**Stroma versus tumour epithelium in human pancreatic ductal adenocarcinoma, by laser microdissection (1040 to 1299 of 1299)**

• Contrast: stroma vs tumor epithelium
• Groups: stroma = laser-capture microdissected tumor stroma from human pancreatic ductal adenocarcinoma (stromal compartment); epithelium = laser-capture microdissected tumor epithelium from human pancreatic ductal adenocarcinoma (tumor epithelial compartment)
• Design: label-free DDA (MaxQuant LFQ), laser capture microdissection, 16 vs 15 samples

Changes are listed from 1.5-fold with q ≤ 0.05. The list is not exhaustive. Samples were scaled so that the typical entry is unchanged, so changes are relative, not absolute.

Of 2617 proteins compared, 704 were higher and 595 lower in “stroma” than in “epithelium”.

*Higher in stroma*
• PFAS (Phosphoribosylformylglycinamidine synthase)  2-fold
• SNX3 (Sorting nexin-3)  1.9-fold
• SVIL (Supervillin)  1.9-fold
• CARM1 (Histone-arginine methyltransferase CARM1)  1.9-fold
• GSTM3 (Glutathione S-transferase Mu 3)  1.9-fold
• HINT3 (Adenosine 5'-monophosphoramidase HINT3)  1.9-fold
• PTPN11 (Tyrosine-protein phosphatase non-receptor type 11)  1.9-fold
• ENO2 (Gamma-enolase)  1.9-fold
• SWAP70 (Switch-associated protein 70)  1.9-fold
• DUSP3 (Dual specificity protein phosphatase 3)  1.9-fold
• ATG7 (Ubiquitin-like modifier-activating enzyme ATG7)  1.9-fold
• MSN (Moesin)  1.9-fold
• STAM (Signal transducing adapter molecule 1)  1.9-fold
• PEPD (Xaa-Pro dipeptidase)  1.9-fold
• WASHC5 (WASH complex subunit 5)  1.9-fold
• AP3S1 (AP-3 complex subunit sigma-1)  1.9-fold
• MARCKS (Myristoylated alanine-rich C-kinase substrate)  1.9-fold
• RAC2 (Ras-related C3 botulinum toxin substrate 2)  1.9-fold
• EIF1AX/EIF1AY (Eukaryotic translation initiation factor 1A, X-chromosomal)  1.9-fold
• GAA (Lysosomal alpha-glucosidase)  1.9-fold
• TRIM47 (E3 ubiquitin-protein ligase TRIM47)  1.9-fold
• IMPA1 (Inositol monophosphatase 1)  1.8-fold
• CAP1 (Adenylyl cyclase-associated protein 1)  1.8-fold
• CFL2 (Cofilin-2)  1.8-fold
• WDFY1 (WD repeat and FYVE domain-containing protein 1)  1.8-fold
• MYO1C (Unconventional myosin-Ic)  1.8-fold
• SNX6 (Sorting nexin-6)  1.8-fold
• GDI2 (Rab GDP dissociation inhibitor beta)  1.8-fold
• TBC1D17 (TBC1 domain family member 17)  1.8-fold
• GNAQ (Guanine nucleotide-binding protein G(q) subunit alpha)  1.8-fold
• SNX1 (Sorting nexin-1)  1.8-fold
• ITGB2 (Integrin beta-2)  1.8-fold
• PGLS (6-phosphogluconolactonase)  1.8-fold
• AKR1A1 (Aldo-keto reductase family 1 member A1)  1.8-fold
• GSTO1 (Glutathione S-transferase omega-1)  1.8-fold
• ESD (S-formylglutathione hydrolase)  1.8-fold
• PGM1 (Phosphoglucomutase-1)  1.8-fold
• ARHGAP1 (Rho GTPase-activating protein 1)  1.8-fold
• ENO1 (Alpha-enolase)  1.8-fold
• QNG1 (Queuosine 5'-phosphate N-glycosylase/hydrolase)  1.8-fold
• GOPC (Golgi-associated PDZ and coiled-coil motif-containing protein)  1.8-fold
• CHORDC1 (Cysteine and histidine-rich domain-containing protein 1)  1.8-fold
• CDC42/RHOJ/RHOQ (Cell division control protein 42 homolog)  1.8-fold
• RIC8A/RIC8B (Chaperone Ric-8A)  1.8-fold
• SNX5 (Sorting nexin-5)  1.8-fold
• ARL3 (ADP-ribosylation factor-like protein 3)  1.8-fold
• SYK/ANKK1 (Tyrosine-protein kinase SYK)  1.8-fold
• WDR1 (WD repeat-containing protein 1)  1.8-fold
• PFN2 (Profilin-2)  1.8-fold
• MPI (Mannose-6-phosphate isomerase)  1.8-fold
• MTPN (Myotrophin)  1.8-fold
• TGM2 (Protein-glutamine gamma-glutamyltransferase 2)  1.8-fold
• GNB1/GNB3 (Guanine nucleotide-binding protein G(I)/G(S)/G(T) subunit beta-1)  1.8-fold
• TMX3 (Protein disulfide-isomerase TMX3)  1.8-fold
• RHOA (Transforming protein RhoA)  1.8-fold
• GALK1 (Galactokinase)  1.8-fold
• ADSL (Adenylosuccinate lyase)  1.8-fold
• CPQ (Carboxypeptidase Q)  1.8-fold
• SH3BP1 (SH3 domain-binding protein 1)  1.8-fold
• H1-10 (Histone H1.10)  1.8-fold
• FXR1 (RNA-binding protein FXR1)  1.8-fold
• ATP6V1G1/ATP6V1G2 (V-type proton ATPase subunit G 1)  1.8-fold
• CZIB (CXXC motif containing zinc binding protein)  1.8-fold
• UACA (Uveal autoantigen with coiled-coil domains and ankyrin repeats)  1.8-fold
• FKBP5 (Peptidyl-prolyl cis-trans isomerase FKBP5)  1.8-fold
• TAGLN2 (Transgelin-2)  1.8-fold
• TAX1BP3 (Tax1-binding protein 3)  1.8-fold
• PPP1R13L (RelA-associated inhibitor)  1.8-fold
• GNAI1 (Guanine nucleotide-binding protein G(i) subunit alpha-1)  1.8-fold
• SBDS (Ribosome maturation protein SBDS)  1.7-fold
• FKBP1A (Peptidyl-prolyl cis-trans isomerase FKBP1A)  1.7-fold
• SH3BGRL3 (SH3 domain-binding glutamic acid-rich-like protein 3)  1.7-fold
• PRKACA (cAMP-dependent protein kinase catalytic subunit alpha)  1.7-fold
• DCTN5 (Dynactin subunit 5)  1.7-fold
• AKT1 (RAC-alpha serine/threonine-protein kinase)  1.7-fold
• PAPSS2 (Bifunctional 3'-phosphoadenosine 5'-phosphosulfate synthase 2)  1.7-fold
• OAT (Ornithine aminotransferase, mitochondrial)  1.7-fold
• CUL1 (Cullin-1)  1.7-fold
• UBLCP1 (Ubiquitin-like domain-containing CTD phosphatase 1)  1.7-fold
• TBCB (Tubulin-folding cofactor B)  1.7-fold
• PAFAH1B1 (Platelet-activating factor acetylhydrolase IB subunit beta)  1.7-fold
• SOD2 (Superoxide dismutase [Mn], mitochondrial)  1.7-fold
• ATG3 (Ubiquitin-like-conjugating enzyme ATG3)  1.7-fold
• FAM114A1 (Protein NOXP20)  1.7-fold
• ANXA1 (Annexin A1)  1.7-fold
• GLS (Glutaminase kidney isoform, mitochondrial)  1.7-fold
• FERMT3 (Fermitin family homolog 3)  1.7-fold
• IKBKG (NF-kappa-B essential modulator)  1.7-fold
• NECAP2 (Adaptin ear-binding coat-associated protein 2)  1.7-fold
• TUBB2A (Tubulin beta-2A chain)  1.7-fold
• PARK7 (Parkinson disease protein 7)  1.7-fold
• COPS5 (COP9 signalosome complex subunit 5)  1.7-fold
• ARHGDIA (Rho GDP-dissociation inhibitor 1)  1.7-fold
• PFDN5 (Prefoldin subunit 5)  1.7-fold
• ACTR2 (Actin-related protein 2)  1.7-fold
• MAN2B1 (Lysosomal alpha-mannosidase)  1.7-fold
• DSTN (Destrin)  1.7-fold
• GLO1 (Lactoylglutathione lyase)  1.7-fold
• MYG1 (MYG1 exonuclease)  1.7-fold
• ATP6V1A (V-type proton ATPase catalytic subunit A)  1.7-fold
• AP2A1 (AP-2 complex subunit alpha-1)  1.7-fold
• NUP107 (Nuclear pore complex protein Nup107)  1.6-fold
• ATP1B3 (Sodium/potassium-transporting ATPase subunit beta-3)  1.6-fold
• WNK2 (Serine/threonine-protein kinase WNK2)  1.6-fold
• SNX12 (Sorting nexin-12)  1.6-fold
• SEPTIN8 (Septin-8)  1.6-fold
• CRIP2 (Cysteine-rich protein 2)  1.6-fold
• GYS1 (Glycogen [starch] synthase, muscle)  1.6-fold
• ARPC4 (Actin-related protein 2/3 complex subunit 4)  1.6-fold
• ACTR1A (Alpha-centractin)  1.6-fold
• IK (Protein Red)  1.6-fold
• ARHGAP18 (Rho GTPase-activating protein 18)  1.6-fold
• NIF3L1 (NIF3-like protein 1)  1.6-fold
• RAP1B/RAP1BL (Ras-related protein Rap-1b)  1.6-fold
• PGAM1/PGAM4/PGAM2 (Phosphoglycerate mutase 1)  1.6-fold
• GNPDA1 (Glucosamine-6-phosphate deaminase 1)  1.6-fold
• EML3 (Echinoderm microtubule-associated protein-like 3)  1.6-fold
• CD44 (CD44 antigen)  1.6-fold
• ARL2 (ADP-ribosylation factor-like protein 2)  1.6-fold
• COPS7A (COP9 signalosome complex subunit 7a)  1.6-fold
• RTN4 (Reticulon-4)  1.6-fold
• PSMD10 (26S proteasome non-ATPase regulatory subunit 10)  1.6-fold
• UBE2N (Ubiquitin-conjugating enzyme E2 N)  1.6-fold
• LZIC (Protein LZIC)  1.6-fold
• ASMTL (Probable bifunctional dTTP/UTP pyrophosphatase/methyltransferase protein)  1.6-fold
• WDR44 (WD repeat-containing protein 44)  1.6-fold
• WARS1 (Tryptophan--tRNA ligase, cytoplasmic)  1.6-fold
• UBE2I (SUMO-conjugating enzyme UBC9)  1.6-fold
• PPP1R21 (Protein phosphatase 1 regulatory subunit 21)  1.6-fold
• NEDD8 (Ubiquitin-like protein NEDD8)  1.6-fold
• CRYL1 (Lambda-crystallin homolog)  1.6-fold
• RAB31 (Ras-related protein Rab-31)  1.6-fold
• MBNL1 (Muscleblind-like protein 1)  1.6-fold
• PITHD1 (PITH domain-containing protein 1)  1.6-fold
• CCDC93 (Coiled-coil domain-containing protein 93)  1.6-fold
• ARPC2 (Actin-related protein 2/3 complex subunit 2)  1.6-fold
• CAPZA2 (F-actin-capping protein subunit alpha-2)  1.6-fold
• ITPA (Inosine triphosphate pyrophosphatase)  1.6-fold
• KIF2A (Kinesin-like protein KIF2A)  1.6-fold
• CFL1 (Cofilin-1)  1.6-fold
• KDSR (3-ketodihydrosphingosine reductase)  1.6-fold
• LAP3 (Cytosol aminopeptidase)  1.6-fold
• RECQL (ATP-dependent DNA helicase Q1)  1.6-fold
• MYO1D (Unconventional myosin-Id)  1.6-fold
• RAP1GDS1 (Rap1 GTPase-GDP dissociation stimulator 1)  1.6-fold
• STAM2 (Signal transducing adapter molecule 2)  1.6-fold
• ANKFY1 (Rabankyrin-5)  1.6-fold
• ARPC5 (Actin-related protein 2/3 complex subunit 5)  1.6-fold
• ARPC1B (Actin-related protein 2/3 complex subunit 1B)  1.6-fold
• FNTA (Protein farnesyltransferase/geranylgeranyltransferase type-1 subunit alpha)  1.6-fold
• TPP1 (Tripeptidyl-peptidase 1)  1.6-fold
• RRAGA/RRAGB (Ras-related GTP-binding protein A)  1.6-fold
• ALDOC (Fructose-bisphosphate aldolase C)  1.6-fold
• ITGAV (Integrin alpha-V)  1.6-fold
• AP2A2 (AP-2 complex subunit alpha-2)  1.6-fold
• TUBA1B/TUBA4B (Tubulin alpha-1B chain)  1.6-fold
• CYB5R3 (NADH-cytochrome b5 reductase 3)  1.6-fold
• NUP54 (Nucleoporin p54)  1.6-fold
• GARS1 (Glycine--tRNA ligase)  1.6-fold
• CD9 (CD9 antigen)  1.6-fold
• TP53I3 (Quinone oxidoreductase PIG3)  1.6-fold
• DPYD (Dihydropyrimidine dehydrogenase [NADP(+)])  1.5-fold
• EPN1 (Epsin-1)  1.5-fold
• MDH1 (Malate dehydrogenase, cytoplasmic)  1.5-fold
• PRCP (Lysosomal Pro-X carboxypeptidase)  1.5-fold
• MOB1A (MOB kinase activator 1A)  1.5-fold
• MAP2K1 (Dual specificity mitogen-activated protein kinase kinase 1)  1.5-fold
• AP2M1 (AP-2 complex subunit mu)  1.5-fold
• COPS6 (COP9 signalosome complex subunit 6)  1.5-fold
• TNFAIP2 (Tumor necrosis factor alpha-induced protein 2)  1.5-fold
• GBE1 (1,4-alpha-glucan-branching enzyme)  1.5-fold
• SARS1 (Serine--tRNA ligase, cytoplasmic)  1.5-fold
• COTL1 (Coactosin-like protein)  1.5-fold
• NAP1L1 (Nucleosome assembly protein 1-like 1)  1.5-fold
• ADPRS (ADP-ribosylhydrolase ARH3)  1.5-fold
• ACTR3/ACTR3B/ACTR3C (Actin-related protein 3)  1.5-fold
• ATP6V1E1/ATP6V1E2 (V-type proton ATPase subunit E 1)  1.5-fold
• LTA4H (Leukotriene A-4 hydrolase)  1.5-fold
• CBR3 (Carbonyl reductase [NADPH] 3)  1.5-fold
• MIF (Macrophage migration inhibitory factor)  1.5-fold
• CAB39 (Calcium-binding protein 39)  1.5-fold
• VPS18 (Vacuolar protein sorting-associated protein 18 homolog)  1.5-fold
• GET3 (ATPase GET3)  1.5-fold

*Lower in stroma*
• PCNA (Proliferating cell nuclear antigen)  1.6-fold
• PDIA6 (Protein disulfide-isomerase A6)  1.6-fold
• DDB1 (DNA damage-binding protein 1)  1.6-fold
• SSR1 (Translocon-associated protein subunit alpha)  1.6-fold
• PRMT5 (Protein arginine N-methyltransferase 5)  1.6-fold
• VPS13C (Intermembrane lipid transfer protein VPS13C)  1.6-fold
• EIF3A (Eukaryotic translation initiation factor 3 subunit A)  1.6-fold
• IDE (Insulin-degrading enzyme)  1.6-fold
• ASPH (Aspartyl/asparaginyl beta-hydroxylase)  1.6-fold
• EPHX1 (Epoxide hydrolase 1)  1.6-fold
• LSM8 (U6 snRNA-associated Sm-like protein LSm8)  1.6-fold
• FDPS (Farnesyl pyrophosphate synthase)  1.6-fold
• MAGOHB (Protein mago nashi homolog 2)  1.6-fold
• SLK (STE20-like serine/threonine-protein kinase)  1.6-fold
• NUP93 (Nuclear pore complex protein Nup93)  1.6-fold
• ATP5MK (ATP synthase F(0) complex subunit k, mitochondrial)  1.6-fold
• NUP205 (Nuclear pore complex protein Nup205)  1.6-fold
• RPL7 (Large ribosomal subunit protein uL30)  1.6-fold
• AP1B1 (AP-1 complex subunit beta-1)  1.6-fold
• CCDC6 (Coiled-coil domain-containing protein 6)  1.6-fold
• RPS8 (Small ribosomal subunit protein eS8)  1.6-fold
• PDHB (Pyruvate dehydrogenase E1 component subunit beta, mitochondrial)  1.6-fold
• PYGB (Glycogen phosphorylase, brain form)  1.6-fold
• EMC1 (ER membrane protein complex subunit 1)  1.6-fold
• RPS26/RPS26P11 (Small ribosomal subunit protein eS26)  1.6-fold
• DDX6 (Probable ATP-dependent RNA helicase DDX6)  1.6-fold
• DTX3L (E3 ubiquitin-protein ligase DTX3L)  1.6-fold
• EEF1D (Elongation factor 1-delta)  1.6-fold
• RAB11B/RAB11A (Ras-related protein Rab-11B)  1.6-fold
• NDUFB10 (NADH dehydrogenase [ubiquinone] 1 beta subcomplex subunit 10)  1.6-fold
• PSMC4 (26S proteasome regulatory subunit 6B)  1.6-fold
• UBTF (Nucleolar transcription factor 1)  1.6-fold
• SDHB (Succinate dehydrogenase [ubiquinone] iron-sulfur subunit, mitochondrial)  1.6-fold
• NCLN (BOS complex subunit NCLN)  1.6-fold
• SNRPD3 (Small nuclear ribonucleoprotein Sm D3)  1.6-fold
• SCARB2 (Lysosome membrane protein 2)  1.6-fold
• SSR4 (Translocon-associated protein subunit delta)  1.6-fold
• ATP2A2 (Sarcoplasmic/endoplasmic reticulum calcium ATPase 2)  1.6-fold
• PDHA1 (Pyruvate dehydrogenase E1 component subunit alpha, somatic form, mitochondrial)  1.6-fold
• TMED10 (Transmembrane emp24 domain-containing protein 10)  1.6-fold
• NIBAN2 (Protein Niban 2)  1.6-fold
• MTA2 (Metastasis-associated protein MTA2)  1.6-fold
• ERP29 (Endoplasmic reticulum resident protein 29)  1.6-fold
• SRP72 (Signal recognition particle subunit SRP72)  1.6-fold
• RPL19 (Large ribosomal subunit protein eL19)  1.6-fold
• DDX39B (Spliceosome RNA helicase DDX39B)  1.6-fold
• MAT2A (S-adenosylmethionine synthase isoform type-2)  1.6-fold
• AK2 (Adenylate kinase 2, mitochondrial)  1.6-fold
• COPB2 (Coatomer subunit beta')  1.6-fold
• HNRNPH3 (Heterogeneous nuclear ribonucleoprotein H3)  1.6-fold
• HSD17B10 (3-hydroxyacyl-CoA dehydrogenase type-2)  1.6-fold
• PGRMC1 (Membrane-associated progesterone receptor component 1)  1.5-fold
• CAPRIN1 (Caprin-1)  1.5-fold
• ATP13A1 (Endoplasmic reticulum transmembrane helix translocase)  1.5-fold
• SERBP1 (SERPINE1 mRNA-binding protein 1)  1.5-fold
• ILF3 (Interleukin enhancer-binding factor 3)  1.5-fold
• EIF3F (Eukaryotic translation initiation factor 3 subunit F)  1.5-fold
• GALE (UDP-glucose 4-epimerase)  1.5-fold
• TMED9 (Transmembrane emp24 domain-containing protein 9)  1.5-fold
• SRP9 (Signal recognition particle 9 kDa protein)  1.5-fold
• VARS1 (Valine--tRNA ligase)  1.5-fold
• H1-4/H1-1/H1-6 (Histone H1.4)  1.5-fold
• PSMD13 (26S proteasome non-ATPase regulatory subunit 13)  1.5-fold
• RPS25 (Small ribosomal subunit protein eS25)  1.5-fold
• H2BC13/H2BC14/H2BC15/… (Histone H2B type 1-L)  1.5-fold
• BROX (BRO1 domain-containing protein BROX)  1.5-fold
• PSMD2 (26S proteasome non-ATPase regulatory subunit 2)  1.5-fold
• SMARCC2 (SWI/SNF complex subunit SMARCC2)  1.5-fold
• SEC23B (Protein transport protein Sec23B)  1.5-fold
• SCFD1 (Sec1 family domain-containing protein 1)  1.5-fold
• PCYOX1 (Prenylcysteine oxidase 1)  1.5-fold
• STK24 (Serine/threonine-protein kinase 24)  1.5-fold
• TMEM11 (Transmembrane protein 11, mitochondrial)  1.5-fold
• KHSRP (Far upstream element-binding protein 2)  1.5-fold
• FLII (Protein flightless-1 homolog)  1.5-fold
• COPA (Coatomer subunit alpha)  1.5-fold
• RPN1 (Dolichyl-diphosphooligosaccharide--protein glycosyltransferase subunit 1)  1.5-fold